## Danio rerio mt-co1 Cytochrome c oxidase subunit 1 [Q9MIY8]

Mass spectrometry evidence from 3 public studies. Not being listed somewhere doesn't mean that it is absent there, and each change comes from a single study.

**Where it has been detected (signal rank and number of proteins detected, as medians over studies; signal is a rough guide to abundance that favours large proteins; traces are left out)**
  endothelial cells  rank 1300 of 2000 (1 study)
  larva  rank 2900 of 6000 (1 study)
  PAC2 cells  rank 4200 of 6400 (1 study)